Mevalonic acid

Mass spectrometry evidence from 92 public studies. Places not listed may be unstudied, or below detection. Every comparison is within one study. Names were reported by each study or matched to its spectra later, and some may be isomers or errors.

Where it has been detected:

• blood serum (Mus musculus)  6 studies
• feces (Homo sapiens)  5 studies
• urine (Homo sapiens)  4 studies
• blood serum (Homo sapiens)  4 studies
• blood plasma (Mus musculus)  4 studies
• liver (Mus musculus)  4 studies
• blood plasma (Homo sapiens)  3 studies
• left ventricle (Homo sapiens)  3 studies
• heart (Mus musculus)  3 studies
• bone marrow-derived macrophages (Mus musculus)  3 studies
• kidney (Mus musculus)  3 studies
• liver (Danio rerio)  2 studies
• right ventricle (Homo sapiens)  2 studies
• cecal contents (Mus musculus)  2 studies
• skeletal muscle (Mus musculus)  2 studies
• lung (Mus musculus)  2 studies
• blood plasma (Rattus norvegicus)  2 studies
• feces (microbial community with Homo sapiens)  2 studies
• blood plasma (Bos taurus)  1 study
• uterine fluid (Bos taurus)  1 study
• L1 larva (Caenorhabditis elegans)  1 study
• MDCK cells (Canis lupus familiaris)  1 study
• larva (Danio rerio)  1 study
• brain (Danio rerio)  1 study
• eye (Danio rerio)  1 study
• fin (Danio rerio)  1 study
• heart (Danio rerio)  1 study
• intestine (Danio rerio)  1 study
• muscle (Danio rerio)  1 study
• blood serum (Danio rerio)  1 study
• larva (Duponchelia fovealis with Beauveria bassiana)  1 study
• fruit (Eriobotrya japonica)  1 study
• pluripotent stem cells (Homo sapiens)  1 study
• induced neurons (Homo sapiens)  1 study
• HepG2 cells (Homo sapiens)  1 study
• cord blood plasma (Homo sapiens)  1 study
• fibroblasts (Homo sapiens)  1 study
• HOG cells (Homo sapiens)  1 study
• saliva (Homo sapiens)  1 study
• ICC21 cells (Homo sapiens)  1 study
• peripheral blood mononuclear cells (Homo sapiens)  1 study
• K562 cells (Homo sapiens)  1 study
• xenograft tumor (Homo sapiens with Mus musculus)  1 study
• blood (Homo sapiens)  1 study
• IMR-90 cells (Homo sapiens)  1 study
• right atrium (Homo sapiens)  1 study
• blood plasma (Macaca mulatta)  1 study
• bone marrow (Mus musculus)  1 study
• hypothalamus (Mus musculus)  1 study
• nucleus accumbens (Mus musculus)  1 study
• cecal contents (Mus musculus with Clostridioides difficile)  1 study
• feces (Mus musculus)  1 study
• kidney cortex (Mus musculus)  1 study
• quadriceps muscle (Mus musculus)  1 study
• CD8+ T cells (Mus musculus)  1 study
• soft tissue sarcoma (Mus musculus)  1 study
• skeletal muscle (tibialis anterior) (Mus musculus)  1 study
• skeletal muscle (upper arm) (Mus musculus)  1 study
• tumor-infiltrating neutrophils (Mus musculus)  1 study
• intestinal epithelial cells (Mus musculus)  1 study
• hypothalamus neurons (Mus musculus)  1 study
• tumor-associated myeloid cells (Mus musculus)  1 study
• eye organoids (Mus musculus)  1 study
• dorsal root ganglion (Mus musculus)  1 study
• colon contents (Mus musculus)  1 study
• MEL cells (Mus musculus)  1 study
• cerebrospinal fluid (Mus musculus)  1 study
• colon mucosa (Mus musculus)  1 study
• microglia (Mus musculus)  1 study
• extensor digitorum longus muscle (Mus musculus)  1 study
• soleus muscle (Mus musculus)  1 study
• lung tumor-derived cell lines (Mus musculus)  1 study
• T cells (Mus musculus)  1 study
• spleen (Mus musculus)  1 study
• fruit (Prunus armeniaca)  1 study
• amniotic fluid (Rattus norvegicus)  1 study
• lung (Rattus norvegicus)  1 study
• urine (Rattus norvegicus)  1 study
• cerebral cortex (Rattus norvegicus)  1 study
• adult female worms (Schistosoma mansoni)  1 study
• blood plasma (Tamiasciurus hudsonicus)  1 study
• leaf (Zea mays)  1 study
• leaf (Zea mays with Cochliobolus heterostrophus)  1 study

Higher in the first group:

• 5 days low serum vs standard culture, patient fibroblasts, in cultured human fibroblasts from patients: 2.4× (n=7)
• 5 days low serum vs standard culture, control fibroblasts, in cultured human fibroblasts from patients: 1.8× (n=7)
• Dars2 knockout vs control, both Dars2 fl/fl mice given tamoxifen, in intestinal epithelial cells from the proximal small intestine of adult Dars2 fl/fl mice: 5.3× (n=8)
• infested gallery phloem vs adjacent uninfested phloem, in phloem of green ash (Fraxinus pennsylvanica) trees infested by emerald ash borer, sampled in a natural forest: 4.4× (n=4)
• radiation plus nanoparticle therapy vs radiation alone, in Gr1-positive tumor-associated myeloid cells isolated by magnetic beads from brain tumors of glioma-bearing mice: 2.9× (n=3)
• males vs females, both 5 days old, in whole adult Drosophila melanogaster flies: quantified only in male 5 d (n=3)

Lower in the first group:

• 30 h after C. difficile challenge vs before challenge, in cecal content of cefoperazone-treated adult C57BL/6 mice: 5.3× (n=7)
• embryonic (E14.5) CSF vs adult female CSF, both fresh, in fresh cerebrospinal fluid of CD-1 mice vs fresh cerebrospinal fluid of adult CD-1 mice: 8.3× (n=4)
• embryonic (E14.5) CSF vs adult male CSF, both fresh, in fresh cerebrospinal fluid of CD-1 mice vs fresh cerebrospinal fluid of adult CD-1 mice: 8× (n=4)
• embryonic (E14.5) CSF vs adult female CSF, both frozen, in frozen cerebrospinal fluid of CD-1 mice vs frozen cerebrospinal fluid of adult CD-1 mice: 5.6× (n=4)
• embryonic (E14.5) CSF vs adult male CSF, both frozen, in frozen cerebrospinal fluid of CD-1 mice vs frozen cerebrospinal fluid of adult CD-1 mice: 7.6× (n=4)
• week 2 vs week 1 after diagnosis, in stool of people with primary Clostridioides difficile infection: 2.2× (n=46)
• week 4 vs week 1 after diagnosis, in stool of people with primary Clostridioides difficile infection: 4.9× (n=36)
• MGB32 (24 h) vs untreated, in human HCT-116 colorectal cancer cells: 1.9× (n=4)
• starvation (4 h) vs feeding (4 h), both empty vector RNAi, in L1 larvae of Caenorhabditis elegans: 1.8× (n=3)
• CID661578 (10 µM, 24 h) vs DMSO, in whole 5 dpf zebrafish larvae (pools of 10): 1.9× (n=6)